# UQCR-14 – Cytochrome b-c1 complex subunit 7, Drosophila melanogaster [Q9VXI6]

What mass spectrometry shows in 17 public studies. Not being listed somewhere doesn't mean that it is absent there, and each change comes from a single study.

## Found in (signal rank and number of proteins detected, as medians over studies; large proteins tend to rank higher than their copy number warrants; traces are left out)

  flight muscle  #120 of 2200 (1 study)
  larva  #280 of 5100 (2 studies, 180 to 380)
  prepupa  #370 of 6900 (1 study)
  whole body  #330 of 4300 (2 studies, 150 to 520)
  head  #380 of 5300 (3 studies, 260 to 490)
  testis  #620 of 5700 (1 study)
  midgut  #540 of 1400 (3 studies, 510 to 680)
  embryo  #960 of 1600 (1 study)

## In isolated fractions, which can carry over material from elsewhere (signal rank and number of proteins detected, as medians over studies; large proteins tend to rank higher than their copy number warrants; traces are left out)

  brain, mitochondria  #190 of 2000 (1 study)
  embryo, nucleus  #570 of 3600 (1 study)
  L2-4 cells, final pellet  #550 of 3300 (1 study)
  L2-4 cells, membranes  #680 of 3900 (1 study)
  Kc167 cells, nucleus  #890 of 3600 (1 study)

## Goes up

  whole third instar Drosophila melanogaster larvae; heterozygous atg2 mutation vs mtDNA mutator alone: 1.6× (n=4)
  whole third instar Drosophila melanogaster larvae; heterozygous dilp1 mutation vs mtDNA mutator alone: 1.7× (n=4)

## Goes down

  indirect flight muscles of adult Drosophila melanogaster; salm knockdown vs wild type: 2.4× (n=2)
  whole third instar Drosophila melanogaster larvae; POLγ exonuclease-deficient mtDNA mutator vs tamas wild-type control: 1.7× (n=4)
  midguts of w1118 Drosophila melanogaster animals; 0 h RPF vs -4 h RPF: 1.5× (n=4)

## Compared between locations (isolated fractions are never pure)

  Drosophila melanogaster; jump muscle vs flight muscle: 10× lower (n=2)